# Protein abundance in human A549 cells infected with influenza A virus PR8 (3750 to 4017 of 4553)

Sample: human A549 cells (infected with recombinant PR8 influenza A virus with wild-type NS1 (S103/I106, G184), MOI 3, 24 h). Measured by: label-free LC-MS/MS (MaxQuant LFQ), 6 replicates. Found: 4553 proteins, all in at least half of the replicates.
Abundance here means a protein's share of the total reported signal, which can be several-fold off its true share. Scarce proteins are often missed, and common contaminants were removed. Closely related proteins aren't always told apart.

| Gene name | Description | Amount (ppm) |
| --- | --- | --- |
| MED27 | Mediator of RNA polymerase II transcription subunit 27 | 9.9 |
| REL | Proto-oncogene c-Rel | 9.9 |
| GUK1 | Guanylate kinase | 9.9 |
| NSUN4 | 5-cytosine rRNA methyltransferase NSUN4 | 9.9 |
| MARK3 | MAP/microtubule affinity-regulating kinase 3 | 9.9 |
| RARS2 | Probable arginine--tRNA ligase, mitochondrial | 9.9 |
| RING1 | E3 ubiquitin-protein ligase RING1 | 9.8 |
| ACYP1 | Acylphosphatase-1 | 9.8 |
| KIF3A | Kinesin-like protein KIF3A | 9.8 |
| APTX | Aprataxin | 9.8 |
| CDCA8 | Borealin | 9.8 |
| DPP7 | Dipeptidyl peptidase 2 | 9.8 |
| DAPK3 | Death-associated protein kinase 3 | 9.8 |
| MCAT | Malonyl-CoA-acyl carrier protein transacylase, mitochondrial | 9.7 |
| DDX49 | Probable ATP-dependent RNA helicase DDX49 | 9.7 |
| SLC25A20 | Mitochondrial carnitine/acylcarnitine carrier protein | 9.7 |
| DEGS1 | Sphingolipid delta(4)-desaturase DES1 | 9.7 |
| POLR1F | DNA-directed RNA polymerase I subunit RPA43 | 9.7 |
| ZC2HC1A | Zinc finger C2HC domain-containing protein 1A | 9.7 |
| CCDC59 | Thyroid transcription factor 1-associated protein 26 | 9.7 |
| NOM1 | Nucleolar MIF4G domain-containing protein 1 | 9.7 |
| MCM3AP | Germinal-center associated nuclear protein | 9.7 |
| COA4 | Cytochrome c oxidase assembly factor 4 homolog, mitochondrial | 9.7 |
| COG3 | Conserved oligomeric Golgi complex subunit 3 | 9.7 |
| PPP2R5C | Serine/threonine-protein phosphatase 2A 56 kDa regulatory subunit gamma isoform | 9.6 |
| PPP1R14A | Protein phosphatase 1 regulatory subunit 14A | 9.6 |
| DAPK1 | Death-associated protein kinase 1 | 9.6 |
| APP | Amyloid-beta precursor protein | 9.6 |
| COQ9 | Ubiquinone biosynthesis protein COQ9, mitochondrial | 9.6 |
| CLEC3B | Tetranectin | 9.6 |
| THYN1 | Thymocyte nuclear protein 1 | 9.6 |
| PCIF1 | mRNA (2'-O-methyladenosine-N(6)-)-methyltransferase | 9.6 |
| POMP | Proteasome maturation protein | 9.6 |
| TCEAL5/TCEAL3/TCEAL6 | Transcription elongation factor A protein-like 5 | 9.6 |
| HEATR5B | HEAT repeat-containing protein 5B | 9.6 |
| RPS6KB1 | Ribosomal protein S6 kinase beta-1 | 9.6 |
| OARD1 | ADP-ribose glycohydrolase OARD1 | 9.6 |
| GOLGA7 | Golgin subfamily A member 7 | 9.6 |
| EXOC6B | Exocyst complex component 6B | 9.6 |
| STK10 | Serine/threonine-protein kinase 10 | 9.6 |
| HIP1R | Huntingtin-interacting protein 1-related protein | 9.6 |
| IRF2BPL | Probable E3 ubiquitin-protein ligase IRF2BPL | 9.5 |
| NEDD4L | E3 ubiquitin-protein ligase NEDD4-like | 9.5 |
| CCZ1/CCZ1B | Vacuolar fusion protein CCZ1 homolog | 9.5 |
| YES1 | Tyrosine-protein kinase Yes | 9.5 |
| ZC3H7A | Zinc finger CCCH domain-containing protein 7A | 9.5 |
| IFT74 | Intraflagellar transport protein 74 homolog | 9.4 |
| SPAG1 | Sperm-associated antigen 1 | 9.4 |
| HLA-C | HLA class I histocompatibility antigen, C alpha chain | 9.4 |
| MAN2B1 | Lysosomal alpha-mannosidase | 9.4 |
| HMGN4 | High mobility group nucleosome-binding domain-containing protein 4 | 9.4 |
| PARP9 | Protein mono-ADP-ribosyltransferase PARP9 | 9.4 |
| JAK1 | Tyrosine-protein kinase JAK1 | 9.4 |
| SURF1 | Surfeit locus protein 1 | 9.3 |
| TRIM33 | E3 ubiquitin-protein ligase TRIM33 | 9.3 |
| DHX33 | ATP-dependent RNA helicase DHX33 | 9.3 |
| EXOG | Nuclease EXOG, mitochondrial | 9.3 |
| NT5C3B | 7-methylguanosine phosphate-specific 5'-nucleotidase | 9.3 |
| HS2ST1 | Heparan sulfate 2-O-sulfotransferase 1 | 9.3 |
| BABAM1 | BRISC and BRCA1-A complex member 1 | 9.3 |
| USP11 | Ubiquitin carboxyl-terminal hydrolase 11 | 9.3 |
| CUSTOS | Protein CUSTOS | 9.3 |
| PPP1R12C | Protein phosphatase 1 regulatory subunit 12C | 9.3 |
| HSF1 | Heat shock factor protein 1 | 9.2 |
| WFS1 | Wolframin | 9.2 |
| RHOF | Rho-related GTP-binding protein RhoF | 9.2 |
| CCNK | Cyclin-K | 9.2 |
| ACBD6 | Acyl-CoA-binding domain-containing protein 6 | 9.2 |
| NF1 | Neurofibromin | 9.2 |
| PRPF38B | Pre-mRNA-splicing factor 38B | 9.2 |
| DICER1 | Endoribonuclease Dicer | 9.1 |
| AFTPH | Aftiphilin | 9.1 |
| ERCC4 | DNA repair endonuclease XPF | 9.1 |
| HDAC6 | Protein deacetylase HDAC6 | 9.1 |
| TAF4 | Transcription initiation factor TFIID subunit 4 | 9.1 |
| DHRS7B | Dehydrogenase/reductase SDR family member 7B | 9.1 |
| DPH2 | 2-(3-amino-3-carboxypropyl)histidine synthase subunit 2 | 9 |
| SAMD4B | Protein Smaug homolog 2 | 9 |
| NOL12 | Nucleolar protein 12 | 9 |
| TOE1 | Target of EGR1 protein 1 | 9 |
| AFG2B | ATPase family gene 2 protein homolog B | 9 |
| POLR3C | DNA-directed RNA polymerase III subunit RPC3 | 9 |
| HTRA2 | Serine protease HTRA2, mitochondrial | 9 |
| RNF181 | E3 ubiquitin-protein ligase RNF181 | 8.9 |
| KLKB1 | Plasma kallikrein | 8.9 |
| IBTK | Inhibitor of Bruton tyrosine kinase | 8.9 |
| GSTM3 | Glutathione S-transferase Mu 3 | 8.9 |
| ZNF830 | Zinc finger protein 830 | 8.9 |
| RAB22A | Ras-related protein Rab-22A | 8.9 |
| ADGRE5 | Adhesion G protein-coupled receptor E5 | 8.9 |
| RCCD1 | RCC1 domain-containing protein 1 | 8.9 |
| CASC3 | Protein CASC3 | 8.8 |
| STAMBPL1 | AMSH-like protease | 8.8 |
| DOCK1 | Dedicator of cytokinesis protein 1 | 8.8 |
| HERC1 | Probable E3 ubiquitin-protein ligase HERC1 | 8.8 |
| TMED3 | Transmembrane emp24 domain-containing protein 3 | 8.7 |
| CALCOCO2 | Calcium-binding and coiled-coil domain-containing protein 2 | 8.7 |
| DHPS | Deoxyhypusine synthase | 8.7 |
| AAGAB | Alpha- and gamma-adaptin-binding protein p34 | 8.7 |
| INTS4 | Integrator complex subunit 4 | 8.7 |
| TBC1D4 | TBC1 domain family member 4 | 8.7 |
| GCDH | Glutaryl-CoA dehydrogenase, mitochondrial | 8.7 |
| SERPINE2 | Glia-derived nexin | 8.7 |
| VPS18 | Vacuolar protein sorting-associated protein 18 homolog | 8.7 |
| H2AC20/H2AC18 | Histone H2A type 2-C | 8.6 |
| MGST2 | Microsomal glutathione S-transferase 2 | 8.6 |
| GUSB | Beta-glucuronidase | 8.6 |
| TYW1 | S-adenosyl-L-methionine-dependent tRNA 4-demethylwyosine synthase TYW1 | 8.6 |
| SMAP1 | Stromal membrane-associated protein 1 | 8.6 |
| ACSS2 | Acetyl-coenzyme A synthetase, cytoplasmic | 8.6 |
| MTA3 | Metastasis-associated protein MTA3 | 8.6 |
| PARP2 | Poly [ADP-ribose] polymerase 2 | 8.6 |
| ARHGEF2 | Rho guanine nucleotide exchange factor 2 | 8.6 |
| PHF3 | PHD finger protein 3 | 8.5 |
| ABTB3 | Ankyrin repeat- and BTB/POZ domain-containing protein 3 | 8.5 |
| BRK1 | Protein BRICK1 | 8.5 |
| SMARCAD1 | SWI/SNF-related matrix-associated actin-dependent regulator of chromatin subfamily A containing DEAD/H box 1 | 8.5 |
| FLVCR1 | Choline/ethanolamine transporter FLVCR1 | 8.5 |
| GRK2 | Beta-adrenergic receptor kinase 1 | 8.4 |
| CBS | Cystathionine beta-synthase | 8.4 |
| TCP11L1 | T-complex protein 11-like protein 1 | 8.4 |
| TPPP3 | Tubulin polymerization-promoting protein family member 3 | 8.4 |
| CEACAM5 | Cell adhesion molecule CEACAM5 | 8.4 |
| RAB8B | Ras-related protein Rab-8B | 8.4 |
| MBD2 | Methyl-CpG-binding domain protein 2 | 8.4 |
| MALT1 | Mucosa-associated lymphoid tissue lymphoma translocation protein 1 | 8.4 |
| PDPR | Pyruvate dehydrogenase phosphatase regulatory subunit, mitochondrial | 8.4 |
| PCBD2 | Pterin-4-alpha-carbinolamine dehydratase 2 | 8.4 |
| LIPA | Lysosomal acid lipase/cholesteryl ester hydrolase | 8.3 |
| NXN | Nucleoredoxin | 8.3 |
| WDR48 | WD repeat-containing protein 48 | 8.3 |
| CDC42BPA | Serine/threonine-protein kinase MRCK alpha | 8.3 |
| NFKBIB | NF-kappa-B inhibitor beta | 8.3 |
| CEP41 | Centrosomal protein of 41 kDa | 8.3 |
| MSRA | Mitochondrial peptide methionine sulfoxide reductase | 8.3 |
| CYBC1 | Cytochrome b-245 chaperone 1 | 8.3 |
| PML | Protein PML | 8.3 |
| FERMT1 | Fermitin family homolog 1 | 8.3 |
| B3GAT3 | Galactosylgalactosylxylosylprotein 3-beta-glucuronosyltransferase 3 | 8.3 |
| AURKA | Aurora kinase A | 8.3 |
| UBP1 | Upstream-binding protein 1 | 8.2 |
| CSNK1G1/CSNK1G2 | Casein kinase I isoform gamma-1 | 8.2 |
| FOXRED1 | FAD-dependent oxidoreductase domain-containing protein 1 | 8.2 |
| EPN2 | Epsin-2 | 8.2 |
| NCOR1 | Nuclear receptor corepressor 1 | 8.2 |
| ITGA5 | Integrin alpha-5 | 8.2 |
| PBRM1 | Protein polybromo-1 | 8.2 |
| FBLN1 | Fibulin-1 | 8.2 |
| PI4K2A | Phosphatidylinositol 4-kinase type 2-alpha | 8.2 |
| MORF4L1 | Mortality factor 4-like protein 1 | 8.2 |
| TMUB1 | Transmembrane and ubiquitin-like domain-containing protein 1 | 8.2 |
| SQLE | Squalene monooxygenase | 8.2 |
| GPATCH1 | G patch domain-containing protein 1 | 8.2 |
| RSRC2 | Arginine/serine-rich coiled-coil protein 2 | 8.2 |
| MTRR | Methionine synthase reductase | 8.2 |
| PCCB | Propionyl-CoA carboxylase beta chain, mitochondrial | 8.2 |
| XIAP | E3 ubiquitin-protein ligase XIAP | 8.1 |
| AVL9 | Late secretory pathway protein AVL9 homolog | 8.1 |
| HACL1 | 2-hydroxyacyl-CoA lyase 1 | 8.1 |
| KLC4 | Kinesin light chain 4 | 8.1 |
| WDR4 | tRNA (guanine-N(7)-)-methyltransferase non-catalytic subunit WDR4 | 8.1 |
| WASHC3 | WASH complex subunit 3 | 8.1 |
| MAX | Protein max | 8.1 |
| SMN1 | Survival motor neuron protein | 8.1 |
| ZNF384/ZNF362 | Zinc finger protein 384 | 8.1 |
| PTPN6 | Tyrosine-protein phosphatase non-receptor type 6 | 8 |
| MARS2 | Methionine--tRNA ligase, mitochondrial | 8 |
| PPP2R1B | Serine/threonine-protein phosphatase 2A 65 kDa regulatory subunit A beta isoform | 8 |
| STX18 | Syntaxin-18 | 8 |
| INTS1 | Integrator complex subunit 1 | 8 |
| HMGN5 | High mobility group nucleosome-binding domain-containing protein 5 | 8 |
| DLGAP4 | Disks large-associated protein 4 | 8 |
| C2orf49 | Ashwin | 7.9 |
| ARFGAP3 | ADP-ribosylation factor GTPase-activating protein 3 | 7.9 |
| DNAJC1 | DnaJ homolog subfamily C member 1 | 7.9 |
| PDPK1 | 3-phosphoinositide-dependent protein kinase 1 | 7.9 |
| SLC4A7 | Sodium bicarbonate cotransporter 3 | 7.9 |
| SIRT1 | NAD-dependent protein deacetylase sirtuin-1 | 7.9 |
| EMC8 | ER membrane protein complex subunit 8 | 7.9 |
| GCFC2 | Intron Large complex component GCFC2 | 7.9 |
| VIPAS39 | Spermatogenesis-defective protein 39 homolog | 7.9 |
| YJU2 | Splicing factor YJU2 | 7.9 |
| DHRSX | Polyprenol dehydrogenase | 7.9 |
| CTTNBP2NL | CTTNBP2 N-terminal-like protein | 7.8 |
| MED18 | Mediator of RNA polymerase II transcription subunit 18 | 7.8 |
| GPAT3 | Glycerol-3-phosphate acyltransferase 3 | 7.8 |
| BCKDHA | 2-oxoisovalerate dehydrogenase subunit alpha, mitochondrial | 7.8 |
| PIK3C3 | Phosphatidylinositol 3-kinase catalytic subunit type 3 | 7.8 |
| PI4KA | Phosphatidylinositol 4-kinase alpha | 7.8 |
| HTT | Huntingtin | 7.8 |
| SACS | Sacsin | 7.8 |
| MED23 | Mediator of RNA polymerase II transcription subunit 23 | 7.8 |
| POLR2D | DNA-directed RNA polymerase II subunit RPB4 | 7.8 |
| WDR62 | WD repeat-containing protein 62 | 7.8 |
| WDR70 | WD repeat-containing protein 70 | 7.7 |
| RAB3D | Ras-related protein Rab-3D | 7.7 |
| MGAT2 | Alpha-1,6-mannosyl-glycoprotein 2-beta-N-acetylglucosaminyltransferase | 7.7 |
| KLHDC4 | Kelch domain-containing protein 4 | 7.7 |
| GHDC | GH3 domain-containing protein | 7.7 |
| PRCP | Lysosomal Pro-X carboxypeptidase | 7.7 |
| TRAPPC8 | Trafficking protein particle complex subunit 8 | 7.7 |
| RABGGTA | Geranylgeranyl transferase type-2 subunit alpha | 7.7 |
| GFM2 | Ribosome-releasing factor 2, mitochondrial | 7.7 |
| CDK4 | Cyclin-dependent kinase 4 | 7.7 |
| VAMP8 | Vesicle-associated membrane protein 8 | 7.7 |
| RASSF2 | Ras association domain-containing protein 2 | 7.6 |
| TNFRSF10A | Tumor necrosis factor receptor superfamily member 10A | 7.6 |
| GSTCD | Glutathione S-transferase C-terminal domain-containing protein | 7.6 |
| ERI1 | 3'-5' exoribonuclease 1 | 7.6 |
| FAM20B | Glycosaminoglycan xylosylkinase | 7.6 |
| WDR76 | WD repeat-containing protein 76 | 7.6 |
| GSPT2 | Eukaryotic peptide chain release factor GTP-binding subunit ERF3B | 7.6 |
| ARHGEF12 | Rho guanine nucleotide exchange factor 12 | 7.6 |
| ANO10 | Anoctamin-10 | 7.6 |
| SFXN4 | Sideroflexin-4 | 7.6 |
| SSR2 | Translocon-associated protein subunit beta | 7.6 |
| ENDOD1 | Endonuclease domain-containing 1 protein | 7.6 |
| MED16 | Mediator of RNA polymerase II transcription subunit 16 | 7.5 |
| ZNG1A/ZNG1B/ZNG1F | Zinc-regulated GTPase metalloprotein activator 1A | 7.5 |
| POLE4 | DNA polymerase epsilon subunit 4 | 7.5 |
| TP53I11 | Tumor protein p53-inducible protein 11 | 7.5 |
| CENPX | Centromere protein X | 7.5 |
| HPF1 | Histone PARylation factor 1 | 7.5 |
| SUSD2 | Sushi domain-containing protein 2 | 7.5 |
| REPIN1 | DNA-binding protein REPIN1 | 7.5 |
| CCDC97 | Coiled-coil domain-containing protein 97 | 7.5 |
| TRIM24 | Transcription intermediary factor 1-alpha | 7.5 |
| ERCC3 | General transcription and DNA repair factor IIH helicase/translocase subunit XPB | 7.5 |
| FAS | Tumor necrosis factor receptor superfamily member 6 | 7.5 |
| ULK3 | Serine/threonine-protein kinase ULK3 | 7.5 |
| BNIP2 | BCL2/adenovirus E1B 19 kDa protein-interacting protein 2 | 7.5 |
| SLC25A15 | Mitochondrial ornithine transporter 1 | 7.5 |
| TSPYL1 | Testis-specific Y-encoded-like protein 1 | 7.4 |
| CENPB | Major centromere autoantigen B | 7.4 |
| TCAF1 | TRPM8 channel-associated factor 1 | 7.4 |
| MICAL3 | [F-actin]-monooxygenase MICAL3 | 7.4 |
| SPEN | Msx2-interacting protein | 7.4 |
| MNAT1 | CDK-activating kinase assembly factor MAT1 | 7.4 |
| DNAJB6 | DnaJ homolog subfamily B member 6 | 7.4 |
| TXN2 | Thioredoxin, mitochondrial | 7.4 |
| FIBP | Acidic fibroblast growth factor intracellular-binding protein | 7.3 |
| KIAA2013 | Uncharacterized protein KIAA2013 | 7.3 |
| OTUD7B | OTU domain-containing protein 7B | 7.3 |
| ACTR5 | Actin-related protein 5 | 7.3 |
| XPO4 | Exportin-4 | 7.3 |
| SSNA1 | Microtubule nucleation factor SSNA1 | 7.3 |
| SZRD1 | SUZ RNA-binding domain-containing | 7.3 |
| SRR | Serine racemase | 7.3 |
| LIMS1 | LIM and senescent cell antigen-like-containing domain protein 1 | 7.3 |
| UBAC2 | Ubiquitin-associated domain-containing protein 2 | 7.3 |
| NAA16 | N-alpha-acetyltransferase 16, NatA auxiliary subunit | 7.3 |
| WRNIP1 | ATPase WRNIP1 | 7.2 |
| RPP25 | Ribonuclease P protein subunit p25 | 7.2 |
| GIT2 | ARF GTPase-activating protein GIT2 | 7.2 |
| SCAMP4 | Secretory carrier-associated membrane protein 4 | 7.2 |
| TAF10 | Transcription initiation factor TFIID subunit 10 | 7.2 |
| CAMLG | Guided entry of tail-anchored proteins factor CAMLG | 7.2 |
| NCK1 | SH2/SH3 adapter protein NCK1 | 7.2 |
| PROCR | Endothelial protein C receptor | 7.2 |
| ETFDH | Electron transfer flavoprotein-ubiquinone oxidoreductase, mitochondrial | 7.2 |
| TFB1M | Dimethyladenosine transferase 1, mitochondrial | 7.2 |
| ERBIN | Erbin | 7.2 |
| TNPO2 | Transportin-2 | 7.2 |
| SERPINB8 | Serpin B8 | 7.2 |
| MICAL2 | [F-actin]-monooxygenase MICAL2 | 7.1 |
| MTMR1 | Phosphatidylinositol-3-phosphate phosphatase MTMR1 | 7.1 |
| FN3K | Fructosamine-3-kinase | 7.1 |
| PMS2 | Mismatch repair endonuclease PMS2 | 7.1 |